# Thioredoxin related transmembrane protein 1 (TMX1) in Canis lupus

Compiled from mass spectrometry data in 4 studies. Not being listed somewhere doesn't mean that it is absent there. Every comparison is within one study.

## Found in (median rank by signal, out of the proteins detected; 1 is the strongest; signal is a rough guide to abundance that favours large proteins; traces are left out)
  endothelial colony-forming cells [no. 910 of 7200 (1 study)]
  SI-6 cells (Canis lupus familiaris with Influenza A virus) [no. 450 of 1300 (1 study)]
  MDCK cells (Canis lupus familiaris with Influenza A virus) [no. 490 of 1300 (1 study)]

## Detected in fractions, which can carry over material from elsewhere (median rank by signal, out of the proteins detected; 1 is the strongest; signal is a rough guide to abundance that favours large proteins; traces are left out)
  cecum, mucus [no. 700 of 2700 (1 study)]
  duodenum, mucus [no. 800 of 3300 (1 study)]
  jejunum, mucus [no. 820 of 3500 (1 study)]

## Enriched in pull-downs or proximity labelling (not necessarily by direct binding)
  claudin 11 pull-down vs GFP alone [anti-GFP pull-downs from MDCK-C7 cells expressing tagged human claudins or GFP]: 2.4x (n=4)
  claudin 15 pull-down vs GFP alone [anti-GFP pull-downs from MDCK-C7 cells expressing tagged human claudins or GFP]: 2.2x (n=4)